## Os08g0109900 (Survival of motor neuron-related-splicing factor 30), Oryza sativa

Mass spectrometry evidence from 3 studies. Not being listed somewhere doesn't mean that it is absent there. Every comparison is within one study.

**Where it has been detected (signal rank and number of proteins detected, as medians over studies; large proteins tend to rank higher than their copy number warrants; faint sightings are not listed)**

- seed	no. 2700 of 6000 (1 study)
- leaf	no. 4700 of 7500 (3 studies, 4100 to 5000)

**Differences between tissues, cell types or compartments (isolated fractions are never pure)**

- seed vs leaf, in Oryza sativa: 3.4x higher (n=3)